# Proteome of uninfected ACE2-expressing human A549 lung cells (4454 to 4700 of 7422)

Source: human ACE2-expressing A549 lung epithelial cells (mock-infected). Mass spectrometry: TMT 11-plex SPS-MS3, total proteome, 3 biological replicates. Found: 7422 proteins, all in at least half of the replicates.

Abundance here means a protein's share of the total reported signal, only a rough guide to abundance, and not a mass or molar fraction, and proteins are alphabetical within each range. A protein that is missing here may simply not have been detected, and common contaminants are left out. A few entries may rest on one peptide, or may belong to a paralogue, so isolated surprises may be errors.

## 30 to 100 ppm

| Gene name | Protein id |
| --- | --- |
| ABCA13 | Q86UQ4 |
| ADD3 | Q9UEY8 |
| ADSS1 | Q8N142 |
| AFG1L | Q8WV93 |
| AGA | P20933 |
| AGO1 | Q9UL18 |
| AKAP10 | O43572 |
| ANAPC2 | Q9UJX6 |
| ANK3 | Q12955 |
| ANKRD26 | Q9UPS8 |
| APOBEC3B | Q9UH17 |
| ARL2BP | Q9Y2Y0 |
| ATPAF2 | Q8N5M1 |
| B4GAT1 | O43505 |
| BAG5 | Q9UL15 |
| BCKDK | O14874 |
| BET1 | O15155 |
| BIN3 | Q9NQY0 |
| BIRC2 | Q13490 |
| BMP2K | Q9NSY1 |
| BRCA2 | P51587 |
| BST1 | Q10588 |
| C5orf24 | Q7Z6I8 |
| C8orf33 | Q9H7E9 |
| CABLES1 | Q8TDN4 |
| CALB2 | P22676 |
| CARD19 | Q96LW7 |
| CASP4 | P49662 |
| CCDC91 | Q7Z6B0 |
| CCNH | P51946 |
| CDC34 | P49427 |
| CDYL | Q9Y232 |
| CENPE | Q02224 |
| CENPM | Q9NSP4 |
| CFAP298 | P57076 |
| CHAF1A | Q13111 |
| CISD3 | P0C7P0 |
| CLN6 | Q9NWW5 |
| CLNS1A | P54105 |
| CLPTM1L | Q96KA5 |
| CNOT7 | Q9UIV1 |
| COL5A2 | P05997 |
| COMMD5 | Q9GZQ3 |
| COPRS | Q9NQ92 |
| CROCC2 | H7BZ55 |
| CROT | Q9UKG9 |
| CRYBG3 | Q68DQ2 |
| CSNK1D | P48730 |
| CTAGE8 | P0CG41 |
| CYBA | P13498 |
| DDA1 | Q9BW61 |
| DDX19A | Q9NUU7 |
| DHX34 | Q14147 |
| DMTN | Q08495 |
| DNAAF2 | Q9NVR5 |
| DNAH5 | Q8TE73 |
| DOCK11 | Q5JSL3 |
| DPH2 | Q9BQC3 |
| EFR3A | Q14156 |
| EHMT2 | Q96KQ7 |
| ERGIC2 | Q96RQ1 |
| ERI3 | O43414 |
| FAIM | Q9NVQ4 |
| FAM120B | Q96EK7 |
| FAM177A1 | Q8N128 |
| FANCD2 | Q9BXW9 |
| FCF1 | Q9Y324 |
| FMNL1 | O95466 |
| FRYL | O94915 |
| FUCA2 | Q9BTY2 |
| GCA | P28676 |
| GM2A | P17900 |
| GNB1 | P62873 |
| GPATCH11 | Q8N954 |
| GSKIP | Q9P0R6 |
| HAUS7 | Q99871 |
| HGD | Q93099 |
| HIRIP3 | Q9BW71 |
| HLCS | P50747 |
| HMGA2 | P52926 |
| HSDL1 | Q3SXM5 |
| IFT140 | Q96RY7 |
| IFT88 | Q13099 |
| IMPA2 | O14732 |
| INPP1 | P49441 |
| INTS6 | Q9UL03 |
| IRAK1 | P51617 |
| IRS1 | P35568 |
| JMJD1C | Q15652 |
| JUNB | P17275 |
| KCMF1 | Q9P0J7 |
| KCTD15 | Q96SI1 |
| KIAA1143 | Q96AT1 |
| KIF3B | O15066 |
| LAMTOR3 | Q9UHA4 |
| LGALSL | Q3ZCW2 |
| LPIN2 | Q92539 |
| LRRC8D | Q7L1W4 |
| LSM7 | Q9UK45 |
| LYSMD2 | Q8IV50 |
| MACROD1 | Q9BQ69 |
| MADD | Q8WXG6 |
| MAPK8 | P45983 |
| MCM3AP | O60318 |
| MED10 | Q9BTT4 |
| MFAP3L | O75121 |
| MICOS13 | Q5XKP0 |
| MID2 | Q9UJV3 |
| MINPP1 | Q9UNW1 |
| MORF4L2 | Q15014 |
| MRGBP | Q9NV56 |
| MRPL22 | Q9NWU5 |
| MRPL52 | Q86TS9 |
| MSRB2 | Q9Y3D2 |
| MYO18B | Q8IUG5 |
| MZT2B | Q6NZ67 |
| NCK2 | O43639 |
| NCOA2 | Q15596 |
| NDC1 | Q9BTX1 |
| NDUFS7 | O75251 |
| NIF3L1 | Q9GZT8 |
| NKIRAS2 | Q9NYR9 |
| NME2P1 | O60361 |
| NOMO1 | Q15155 |
| NSMCE1 | Q8WV22 |
| NUDT16L1 | Q9BRJ7 |
| NUDT3 | O95989 |
| OTUD4 | Q01804 |
| PCIF1 | Q9H4Z3 |
| PCLAF | Q15004 |
| PDCL | Q13371 |
| PHKA2 | P46019 |
| PHKG2 | P15735 |
| PIP4K2A | P48426 |
| PLCH1 | Q4KWH8 |
| PNKD | Q8N490 |
| POLR3F | Q9H1D9 |
| PPIL2 | Q13356 |
| PPOX | P50336 |
| PPP1CA | P62136 |
| PRAG1 | Q86YV5 |
| PRKACA | P17612 |
| PRKRIP1 | Q9H875 |
| PRRC2A | P48634 |
| PUM2 | Q8TB72 |
| PYROXD2 | Q8N2H3 |
| QTRT2 | Q9H974 |
| RAF1 | P04049 |
| RALBP1 | Q15311 |
| RALGAPA2 | Q2PPJ7 |
| RCCD1 | A6NED2 |
| RFC3 | P40938 |
| RHOF | Q9HBH0 |
| RNF167 | Q9H6Y7 |
| RNF2 | Q99496 |
| RNF31 | Q96EP0 |
| RPP25 | Q9BUL9 |
| SARAF | Q96BY9 |
| SEMA4B | Q9NPR2 |
| SHANK2 | Q9UPX8 |
| SLC16A7 | O60669 |
| SLC20A1 | Q8WUM9 |
| SLC23A2 | Q9UGH3 |
| SLC26A6 | Q9BXS9 |
| SLC67A1 | Q96BI1 |
| SLX9 | Q9NSI2 |
| SMAD4 | Q13485 |
| SMN1 | Q16637 |
| SMYD5 | Q6GMV2 |
| SNUPN | O95149 |
| SNX7 | Q9UNH6 |
| SRCAP | Q6ZRS2 |
| STEEP1 | Q9H5V9 |
| STRIP2 | Q9ULQ0 |
| SZRD1 | Q7Z422 |
| TAF10 | Q12962 |
| TAF4 | O00268 |
| TAF7 | Q15545 |
| TBC1D8 | O95759 |
| TCF20 | Q9UGU0 |
| TDP2 | O95551 |
| TLK1 | Q9UKI8 |
| TMCO3 | Q6UWJ1 |
| TMEM14C | Q9P0S9 |
| TMEM245 | Q9H330 |
| TMEM30A | Q9NV96 |
| TNRC6A | Q8NDV7 |
| TOP3A | Q13472 |
| TRAPPC5 | Q8IUR0 |
| TRIM65 | Q6PJ69 |
| TRMT2A | Q8IZ69 |
| TSEN2 | Q8NCE0 |
| TTC9C | Q8N5M4 |
| TUSC3 | Q13454 |
| TXNL4A | P83876 |
| TYMS | P04818 |
| TYSND1 | Q2T9J0 |
| TYW1 | Q9NV66 |
| UBE2J1 | Q9Y385 |
| UBP1 | Q9NZI7 |
| USP28 | Q96RU2 |
| UTP25 | Q68CQ4 |
| VPS26C | O14972 |
| WDR37 | Q9Y2I8 |
| WDR48 | Q8TAF3 |
| WDR73 | Q6P4I2 |
| WIZ | O95785 |
| WRNIP1 | Q96S55 |
| YBEY | P58557 |
| YIPF4 | Q9BSR8 |
| YTHDC2 | Q9H6S0 |
| ZC3H7B | Q9UGR2 |
| ZFAND1 | Q8TCF1 |
| ZMYM2 | Q9UBW7 |
| ZNF281 | Q9Y2X9 |
| ZNF316 | A6NFI3 |
| ZNF318 | Q5VUA4 |
| ZNF592 | Q92610 |
| ZNF618 | Q5T7W0 |
| ZWILCH | Q9H900 |

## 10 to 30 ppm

| Symbol | Accession |
| --- | --- |
| BRI3BP | Q8WY22 |
| CBR4 | Q8N4T8 |
| CFAP47 | Q6ZTR5 |
| CLDN2 | P57739 |
| CMTM6 | Q9NX76 |
| CROCC | Q5TZA2 |
| HELZ | P42694 |
| KCTD21 | Q4G0X4 |
| MIB1 | Q86YT6 |
| MYCBP2 | O75592 |
| NCOA4 | Q13772 |
| NEMP1 | O14524 |
| NOL3 | O60936 |
| NXT2 | Q9NPJ8 |
| PTEN | P60484 |
| RCC1L | Q96I51 |
| RIMOC1 | A6NDU8 |
| SEC31B | Q9NQW1 |
| SLC29A1 | Q99808 |
| SLC39A6 | Q13433 |
| STK26 | Q9P289 |
| TRAPPC1 | Q9Y5R8 |
| TSR2 | Q969E8 |
| TTC28 | Q96AY4 |
| UBXN2B | Q14CS0 |
| USP40 | Q9NVE5 |
| ZMIZ2 | Q8NF64 |